Human herpesvirus 1 DUT Deoxyuridine 5'-triphosphate nucleotidohydrolase

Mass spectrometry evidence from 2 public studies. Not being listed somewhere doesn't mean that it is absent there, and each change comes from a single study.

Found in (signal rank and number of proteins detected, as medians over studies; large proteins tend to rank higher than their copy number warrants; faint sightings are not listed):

• monocyte-derived mature dendritic cells (Homo sapiens with Human alphaherpesvirus 2) | rank 150 of 3900 (1 study)
• mature monocyte-derived dendritic cells (Homo sapiens with human herpesvirus 2) | rank 150 of 3800 (1 study)
• iPSC-derived neurons (Homo sapiens with Human alphaherpesvirus 1) | rank 1000 of 8400 (1 study)
• mature monocyte-derived dendritic cells (Homo sapiens with human herpesvirus 1) | rank 2400 of 3800 (1 study)

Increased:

• human iPSC-derived (KOLF2.1J) neurons differentiated for 21 days; HSV-1 (MOI 0.1, 5 days) vs mock infection: 24x (n=3)
• human iPSC-derived (KOLF2.1J) neurons differentiated for 21 days; HSV-1 (MOI 1, 5 days) vs mock infection: 30x (n=3)
• human iPSC-derived (KOLF2.1J) neurons differentiated for 21 days; HSV-1 (MOI 5, 5 days) vs mock infection: 25x (n=3)
• monocyte-derived mature dendritic cells generated in culture from human blood; HSV-2 infection (16 h) vs mock infection: quantified only in HSV-2 16 h (n=3)